Title: PF3D7_0624400 (Uncharacterized protein) in Plasmodium falciparum

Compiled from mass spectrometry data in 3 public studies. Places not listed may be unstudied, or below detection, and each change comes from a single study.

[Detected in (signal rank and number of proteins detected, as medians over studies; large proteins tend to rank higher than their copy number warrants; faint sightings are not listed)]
- gametocytes: rank 1400 of 4300 (1 study)
- cultured cells: rank 1600 of 3800 (2 studies, 1500 to 1700)
- asexual blood stage (Plasmodium falciparum with Homo sapiens): rank 3300 of 5900 (1 study)